Title: Liver proteome of microbiota-colonized versus germ-free mice fed palm oil

Mice with a gut microbiota and germ-free mice were fed a diet with palm oil, which is rich in saturated palmitic acid, as the fat source. Their livers were compared to find proteins that depend on gut microbes on this diet.

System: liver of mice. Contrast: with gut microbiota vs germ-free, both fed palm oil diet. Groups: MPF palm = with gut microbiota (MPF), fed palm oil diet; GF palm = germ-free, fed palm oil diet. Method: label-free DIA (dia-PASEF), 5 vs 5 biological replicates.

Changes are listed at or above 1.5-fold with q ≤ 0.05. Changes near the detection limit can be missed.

Of 6410 proteins tested, 2 were higher and 3 lower in “MPF palm” than in “GF palm”.

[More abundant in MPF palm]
Plin2 Perilipin-2  2×

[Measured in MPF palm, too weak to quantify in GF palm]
Ly6d Lymphocyte antigen 6D  5/5 replicates

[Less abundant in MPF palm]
Lipa Lysosomal acid lipase/cholesteryl ester hydrolase  2.5×
Sult1d1 Sulfotransferase 1 family member D1  2×

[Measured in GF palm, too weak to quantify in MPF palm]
Med17 Mediator of RNA polymerase II transcription subunit 17  4/5 replicates

Few proteins pass the test. Colonized livers have more of the lipid-droplet protein perilipin-2 and less of lysosomal acid lipase and the sulfotransferase Sult1d1.